Title: Bacteroides thetaiotaomicron kduI1 (4-deoxy-L-threo-5-hexosulose-uronate ketol-isomerase 1)

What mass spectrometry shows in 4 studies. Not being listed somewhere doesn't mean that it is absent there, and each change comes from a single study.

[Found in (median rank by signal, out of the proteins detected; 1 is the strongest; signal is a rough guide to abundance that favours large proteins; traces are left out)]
- cultured cells  #640 of 1900 (4 studies, 130 to 1100)
- cultured cells (Bacteroides thetaiotaomicron with Agathobacter rectalis)  #660 of 2000 (1 study)

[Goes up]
- Bacteroides thetaiotaomicron VPI-5482 cultures in minimal medium; egg-white protein vs glucose as sole carbon source: 2.3x (n=3)
- Bacteroides thetaiotaomicron VPI-5482 cultures in minimal medium; mucin vs glucose as sole carbon source: 8.3x (n=3)
- Bacteroides thetaiotaomicron VPI-5482 cultures in minimal medium; soy protein vs glucose as sole carbon source: 2.3x (n=3)
- whole cells of Bacteroides thetaiotaomicron VPI-5482; ppGpp0 in rokA deletion vs rokA deletion alone: 1.7x (n=5)

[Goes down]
- whole cells of Bacteroides thetaiotaomicron VPI-5482; BT1221 (G6PDH) deletion vs wild type: 2x (n=6)
- whole cells of Bacteroides thetaiotaomicron VPI-5482; rokA (glucokinase) deletion vs wild type: 2.1x (n=5)
- whole cells of Bacteroides thetaiotaomicron VPI-5482; rokA deletion in ppGpp0 background vs ppGpp0 alone: 1.9x (n=6)